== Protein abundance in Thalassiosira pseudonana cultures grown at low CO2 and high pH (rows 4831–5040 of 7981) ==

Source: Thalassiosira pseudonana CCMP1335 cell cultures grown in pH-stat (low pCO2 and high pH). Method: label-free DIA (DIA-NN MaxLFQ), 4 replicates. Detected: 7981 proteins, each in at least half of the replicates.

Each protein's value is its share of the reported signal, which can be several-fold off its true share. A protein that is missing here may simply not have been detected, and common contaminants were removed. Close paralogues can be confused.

SMc04008-like domain-containing protein (THAPSDRAFT_2452): 7.6 ppm; MalT-like TPR region domain-containing protein (THAPSDRAFT_20611): 7.6 ppm; Amino acid/polyamine transporter (THAPSDRAFT_268147): 7.6 ppm; Ammonium transporter (AMT6): 7.6 ppm; Uncharacterized protein (THAPSDRAFT_25800): 7.6 ppm; DUF7640 domain-containing protein (THAPSDRAFT_8219): 7.6 ppm; Uncharacterized protein (THAPSDRAFT_bd663): 7.6 ppm; 3'(2'),5'-bisphosphate nucleotidase 1 (THAPSDRAFT_263360): 7.6 ppm; Uncharacterized protein (THAPSDRAFT_22522): 7.6 ppm; Uncharacterized protein (THAPSDRAFT_9519): 7.6 ppm; SUI1 domain-containing protein (THAPSDRAFT_7975): 7.6 ppm; NADP-dependent oxidoreductase domain-containing protein (THAPSDRAFT_261394): 7.6 ppm; SAM-dependent methyltransferase TRM5/TYW2-type domain-containing protein (THAPSDRAFT_262512): 7.5 ppm; Fungal lipase-type domain-containing protein (THAPSDRAFT_8244): 7.5 ppm.
Uncharacterized protein (THAPSDRAFT_21664): 7.5 ppm; OPA3-like protein (THAPSDRAFT_33019): 7.5 ppm; polynucleotide adenylyltransferase (THAPSDRAFT_13920): 7.5 ppm; Uncharacterized protein (THAPS_38164): 7.5 ppm; Uncharacterized protein (THAPSDRAFT_23812): 7.5 ppm; Coenzyme Q-binding protein COQ10 START domain-containing protein (THAPSDRAFT_3587): 7.5 ppm; Uncharacterized protein (THAPSDRAFT_11187): 7.5 ppm; Uncharacterized protein (THAPSDRAFT_5671): 7.5 ppm; ABC transporter domain-containing protein (THAPSDRAFT_268146): 7.5 ppm; Uncharacterized protein (THAPSDRAFT_3901): 7.5 ppm; tRNA pseudouridine(55) synthase (THAPS_23513): 7.5 ppm; Uncharacterized protein (THAPSDRAFT_1467): 7.5 ppm; Uncharacterized protein (THAPSDRAFT_9953): 7.5 ppm; Carbohydrate kinase PfkB domain-containing protein (THAPSDRAFT_263566): 7.5 ppm.
SIR2-like transcriptional regulatory protein (THAPS_16405): 7.5 ppm; DNA mismatch repair proteins mutS family domain-containing protein (THAPSDRAFT_5283): 7.5 ppm; J domain-containing protein (THAPSDRAFT_23215): 7.5 ppm; RRM domain-containing protein (THAPSDRAFT_42447): 7.5 ppm; BTB domain-containing protein (THAPSDRAFT_5153): 7.5 ppm; Ubiquitin-like domain-containing protein (THAPSDRAFT_4071): 7.5 ppm; F-box/LRR-repeat protein 15-like leucin rich repeat domain-containing protein (THAPSDRAFT_20707): 7.5 ppm; Haloacid dehalogenase-like hydrolase (THAPSDRAFT_4096): 7.5 ppm; Diatom pyrenoid component 2 domain-containing protein (THAPSDRAFT_21059): 7.5 ppm; Uncharacterized protein (THAPSDRAFT_10474): 7.5 ppm; General transcription factor TFIIB (THAPSDRAFT_11498): 7.5 ppm; Glycosyl transferase 64 domain-containing protein (THAPSDRAFT_263396): 7.5 ppm; phosphoinositide phospholipase C (THAPSDRAFT_262103): 7.4 ppm; SAM-dependent MTase RsmB/NOP-type domain-containing protein (THAPSDRAFT_20737): 7.4 ppm.
GH18 domain-containing protein (THAPSDRAFT_262153): 7.4 ppm; PH domain-containing protein (THAPSDRAFT_22333): 7.4 ppm; Prefoldin subunit 5 (THAPS_35682): 7.4 ppm; Thiamin pyrophosphokinase (THAPSDRAFT_262503): 7.4 ppm; Uncharacterized protein (THAPSDRAFT_8376): 7.4 ppm; ADP-ribosylation factor-like protein 2 (THAPSDRAFT_32795): 7.4 ppm; Myosin motor domain-containing protein (THAPSDRAFT_38363): 7.4 ppm; Helicase C-terminal domain-containing protein (THAPSDRAFT_18557): 7.4 ppm; MARVEL domain-containing protein (THAPSDRAFT_7510): 7.4 ppm; TsaA-like domain-containing protein (THAPSDRAFT_25788): 7.4 ppm; Uncharacterized protein (THAPSDRAFT_263996): 7.4 ppm; Sulfotransferase domain-containing protein (THAPSDRAFT_7980): 7.4 ppm; Trafficking protein particle complex subunit 11 domain-containing protein (THAPSDRAFT_24182): 7.4 ppm; Apyrase (THAPSDRAFT_261769): 7.4 ppm.
LarA-like N-terminal domain-containing protein (THAPSDRAFT_6020): 7.4 ppm; SCP domain-containing protein (THAPS_263213): 7.4 ppm; proteasome endopeptidase complex (THAPSDRAFT_32758): 7.4 ppm; Methyltransferase domain-containing protein (THAPSDRAFT_7819): 7.4 ppm; P-type Ca(2+) transporter (THAPSDRAFT_33766): 7.4 ppm; Protein kinase domain-containing protein (THAPS_23370): 7.3 ppm; TLC domain-containing protein (THAPSDRAFT_bd787): 7.3 ppm; Peptidase A2 domain-containing protein (THAPSDRAFT_4745): 7.3 ppm; EF-hand domain-containing protein (THAPSDRAFT_25553): 7.3 ppm; Amine oxidase (PDS1): 7.3 ppm; Uncharacterized protein (THAPSDRAFT_2028): 7.3 ppm; ABC transporter (THAPSDRAFT_31928): 7.3 ppm; Pseudouridylate synthase (THAPSDRAFT_264063): 7.3 ppm; Uncharacterized protein (THAPSDRAFT_11373): 7.3 ppm.
Serine aminopeptidase S33 domain-containing protein (THAPSDRAFT_37485): 7.3 ppm; UDENN domain-containing protein (THAPSDRAFT_7963): 7.3 ppm; Uncharacterized protein (THAPSDRAFT_21659): 7.3 ppm; Proteasome subunit (THAPSDRAFT_263713): 7.3 ppm; Uncharacterized protein (THAPSDRAFT_1338): 7.3 ppm; Uncharacterized protein (THAPSDRAFT_1748): 7.3 ppm; DNA 3'-5' helicase (Helicase_2): 7.3 ppm; Uncharacterized protein (THAPS_23408): 7.3 ppm; Uncharacterized protein (THAPSDRAFT_23886): 7.3 ppm; C3H1-type domain-containing protein (THAPSDRAFT_2991): 7.2 ppm; J domain-containing protein (THAPSDRAFT_24721): 7.2 ppm; ShKT domain-containing protein (THAPSDRAFT_8599): 7.2 ppm; MYB DNA binding protein/ transcription factor-like protein (THAPSDRAFT_39677): 7.2 ppm; Uncharacterized protein (THAPSDRAFT_9199): 7.2 ppm.
SUN domain-containing protein (THAPSDRAFT_24613): 7.2 ppm; AB hydrolase-1 domain-containing protein (THAPS_263321): 7.2 ppm; Kinesin-like protein (THAPSDRAFT_14707): 7.2 ppm; glutaryl-CoA dehydrogenase (ETF) (GCD1): 7.2 ppm; Ubiquitin like protein (THAPSDRAFT_36988): 7.2 ppm; 16S rRNA (uracil(1498)-N(3))-methyltransferase (THAPS_6953): 7.2 ppm; Uncharacterized protein (THAPSDRAFT_25766): 7.2 ppm; Uncharacterized protein (THAPSDRAFT_268812): 7.2 ppm; Uncharacterized protein (THAPSDRAFT_269391): 7.2 ppm; Calcineurin-like phosphoesterase domain-containing protein (THAPS_23484): 7.2 ppm; Msp1 protein-like protein (THAPSDRAFT_260861): 7.2 ppm; Uncharacterized protein (THAPSDRAFT_33774): 7.2 ppm; Uncharacterized protein (THAPSDRAFT_22749): 7.2 ppm; DNA repair protein RecN (THAPSDRAFT_22520): 7.2 ppm.
Uncharacterized protein (THAPSDRAFT_21145): 7.2 ppm; Uncharacterized protein (THAPSDRAFT_3292): 7.2 ppm; SPRY domain-containing protein (THAPSDRAFT_2623): 7.2 ppm; Uncharacterized protein (THAPSDRAFT_9141): 7.2 ppm; Micro-fibrillar-associated protein 1 C-terminal domain-containing protein (THAPSDRAFT_6447): 7.2 ppm; Uncharacterized protein (THAPSDRAFT_24853): 7.2 ppm; Uncharacterized protein (THAPSDRAFT_24764): 7.2 ppm, found in 3 of 4; Uncharacterized protein (THAPSDRAFT_24141): 7.2 ppm; molybdopterin adenylyltransferase (THAPSDRAFT_22780): 7.2 ppm; PDZ GRASP-type domain-containing protein (THAPS_7103): 7.2 ppm; Uncharacterized protein (THAPSDRAFT_33950): 7.2 ppm; Polysaccharide pyruvyl transferase domain-containing protein (THAPSDRAFT_21867): 7.2 ppm; UBC core domain-containing protein (THAPSDRAFT_23115): 7.2 ppm; MHD domain-containing protein (THAPS_25419): 7.2 ppm.
J domain-containing protein (THAPSDRAFT_19890): 7.1 ppm; EF-hand domain-containing protein (THAPSDRAFT_25680): 7.1 ppm; Suppressor of forked domain-containing protein (THAPSDRAFT_6339): 7.1 ppm; Uncharacterized protein (THAPS_23510): 7.1 ppm; GST C-terminal domain-containing protein (THAPSDRAFT_37607): 7.1 ppm; Cation transporting ATPase (THAPSDRAFT_37662): 7.1 ppm; PPM-type phosphatase domain-containing protein (THAPSDRAFT_3570): 7.1 ppm; DUF1995 domain-containing protein (THAPSDRAFT_12089): 7.1 ppm; Uncharacterized protein (THAPSDRAFT_10558): 7.1 ppm; ATP-dependent RNA helicase (THAPSDRAFT_26926): 7.1 ppm; Uncharacterized protein (THAPSDRAFT_268980): 7.1 ppm; DUF6824 domain-containing protein (THAPSDRAFT_268213): 7.1 ppm; Inosine/uridine-preferring nucleoside hydrolase domain-containing protein (THAPS_23346): 7.1 ppm; Uncharacterized protein (THAPSDRAFT_21318): 7.1 ppm.
DNA topoisomerase (ATP-hydrolyzing) (THAPSDRAFT_42646): 7.1 ppm; Uncharacterized protein (THAPSDRAFT_36425): 7.1 ppm; BPL/LPL catalytic domain-containing protein (THAPSDRAFT_18741): 7.1 ppm; Uncharacterized protein (THAPSDRAFT_11412): 7.1 ppm; Methyltransferase domain-containing protein (THAPSDRAFT_21584): 7.1 ppm; Fibronectin type-III domain-containing protein (THAPSDRAFT_10749): 7.1 ppm; Transcriptional regulator (THAPSDRAFT_21948): 7.1 ppm; Sulfotransferase domain-containing protein (THAPSDRAFT_21931): 7.1 ppm; Exoribonuclease phosphorolytic domain-containing protein (THAPSDRAFT_17841): 7.1 ppm; Uncharacterized protein (THAPSDRAFT_29469): 7 ppm; RNB domain-containing protein (THAPSDRAFT_4574): 7 ppm; Aconitase X catalytic domain-containing protein (THAPSDRAFT_263799): 7 ppm; Mechanosensitive ion channel MscS domain-containing protein (THAPSDRAFT_10404): 7 ppm; Uncharacterized protein (THAPS_10772): 7 ppm.
Amine oxidase domain-containing protein (THAPSDRAFT_5221): 7 ppm; Uncharacterized protein (THAPSDRAFT_8806): 7 ppm; Uncharacterized protein (THAPSDRAFT_24072): 7 ppm; RNA binding protein of the pumilio family (THAPSDRAFT_262433): 7 ppm; Uncharacterized protein (THAPSDRAFT_1385): 7 ppm; Uncharacterized protein (THAPSDRAFT_10366): 7 ppm; Cytochrome b561 domain-containing protein (THAPSDRAFT_5335): 7 ppm; Sm domain-containing protein (THAPSDRAFT_262381): 7 ppm; Ataxin-10 domain-containing protein (THAPSDRAFT_21732): 7 ppm; Uncharacterized protein (THAPSDRAFT_25236): 6.9 ppm; Uncharacterized protein (THAPSDRAFT_20702): 6.9 ppm; Calmodulin (THAPSDRAFT_38743): 6.9 ppm; SGF29 C-terminal domain-containing protein (THAPS_25356): 6.9 ppm; Elongation factor G (THAPS_264548): 6.9 ppm.
Fatty acid desaturase domain-containing protein (THAPSDRAFT_20571): 6.9 ppm; MBD domain-containing protein (THAPSDRAFT_10352): 6.9 ppm; 4-hydroxy-4-methyl-2-oxoglutarate aldolase (THAPS_263266): 6.9 ppm; YchJ-like middle NTF2-like domain-containing protein (THAPSDRAFT_9471): 6.9 ppm; ATPase of the ABC class C-terminal domain-containing protein (THAPSDRAFT_25309): 6.9 ppm; Uncharacterized protein (THAPSDRAFT_23851): 6.9 ppm; PHD-type domain-containing protein (THAPSDRAFT_25140): 6.9 ppm; Glutamate-ligase like protein (THAPSDRAFT_261531): 6.9 ppm; Pseudouridine synthase RsuA/RluA-like domain-containing protein (THAPS_10976): 6.9 ppm; Metallo-beta-lactamase domain-containing protein (THAPSDRAFT_5400): 6.9 ppm; Chloride channel protein (THAPSDRAFT_263848): 6.9 ppm; Uncharacterized protein (THAPSDRAFT_20912): 6.9 ppm; HECT-type E3 ubiquitin transferase (THAPSDRAFT_33759): 6.9 ppm; Uncharacterized protein (THAPSDRAFT_bd1058): 6.8 ppm.
IKI3,-like protein to yeast IKI3 (IKI3): 6.8 ppm; Uncharacterized protein (THAPSDRAFT_9907): 6.8 ppm; PIN domain-containing protein (THAPS_7265): 6.8 ppm; NAD(P)-binding domain-containing protein (THAPSDRAFT_29728): 6.8 ppm; Uncharacterized protein (THAPSDRAFT_38469): 6.8 ppm; Uncharacterized protein (THAPSDRAFT_21749): 6.8 ppm; O-fucosyltransferase family protein (THAPSDRAFT_22799): 6.8 ppm; Thioesterase (THAPSDRAFT_3943): 6.8 ppm; UBC core domain-containing protein (THAPSDRAFT_6133): 6.8 ppm; Elongation factor-2 kinase like protein (THAPSDRAFT_261433): 6.8 ppm; PDZ domain-containing protein (THAPSDRAFT_6424): 6.8 ppm; Splicing factor YJU2 (THAPSDRAFT_37559): 6.8 ppm; Uncharacterized protein (THAPSDRAFT_4959): 6.8 ppm; Uncharacterized protein (THAPS_7017): 6.8 ppm.
ArfGAP (THAPSDRAFT_261516): 6.8 ppm; NADP-dependent oxidoreductase domain-containing protein (THAPSDRAFT_10111): 6.8 ppm; DUF3730 domain-containing protein (THAPSDRAFT_23962): 6.8 ppm; STAS domain-containing protein (THAPSDRAFT_2734): 6.7 ppm; SMP-LTD domain-containing protein (THAPSDRAFT_24025): 6.7 ppm; ferredoxin:thioredoxin reductase (FtrB): 6.7 ppm; SPX domain-containing protein (THAPSDRAFT_32092): 6.7 ppm; Uncharacterized protein (THAPSDRAFT_4565): 6.7 ppm; Uncharacterized protein (THAPSDRAFT_21781): 6.7 ppm; C2 domain-containing protein (THAPSDRAFT_268475): 6.7 ppm; DNA mismatch repair proteins mutS family domain-containing protein (THAPSDRAFT_32661): 6.7 ppm; tRNA-splicing endonuclease subunit Sen54 N-terminal domain-containing protein (THAPSDRAFT_6380): 6.7 ppm; Uncharacterized protein (THAPS_7153): 6.7 ppm; Pentacotripeptide-repeat region of PRORP domain-containing protein (THAPSDRAFT_22427): 6.7 ppm.
Uncharacterized protein (THAPSDRAFT_931): 6.7 ppm; Uncharacterized protein (THAPSDRAFT_11275): 6.7 ppm; Uncharacterized protein (THAPS_10965): 6.7 ppm; Uncharacterized protein (THAPSDRAFT_5647): 6.7 ppm; lactoylglutathione lyase (THAPSDRAFT_31156): 6.7 ppm; Nitroreductase domain-containing protein (THAPS_25412): 6.7 ppm; NADH-ubiquinone oxidoreductase chain 4 (nad4): 6.7 ppm; SCP domain-containing protein (THAPSDRAFT_7900): 6.7 ppm; Mitochondrial carrier protein (THAPSDRAFT_33915): 6.7 ppm; Short-chain dehydrogenase (THAPSDRAFT_40218): 6.7 ppm; Lariat debranching enzyme C-terminal domain-containing protein (THAPSDRAFT_31132): 6.7 ppm; Uncharacterized protein (THAPSDRAFT_25734): 6.7 ppm; XTP/dITP diphosphatase (THAPSDRAFT_261492): 6.7 ppm; Methyltransferase-like protein 5 (THAPSDRAFT_36249): 6.7 ppm.